**Felis catus APOC1 (Apolipoprotein C-I)**

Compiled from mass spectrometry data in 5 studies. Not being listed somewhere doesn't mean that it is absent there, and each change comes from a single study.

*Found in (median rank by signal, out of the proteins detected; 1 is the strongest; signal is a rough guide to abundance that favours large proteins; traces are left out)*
- blood serum	no. 5 of 1600 (1 study)
- connective tissue	no. 130 of 1800 (1 study)
- skeletal muscle	no. 520 of 2100 (1 study)
- renal medulla	no. 1100 of 2400 (1 study)
- oocytes	no. 1800 of 3200 (1 study)
- renal cortex	no. 1700 of 2600 (1 study)

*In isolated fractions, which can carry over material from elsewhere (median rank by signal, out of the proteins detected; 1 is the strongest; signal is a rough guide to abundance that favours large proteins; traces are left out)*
- kidney, amyloid fibril extract	no. 100 of 390 (1 study)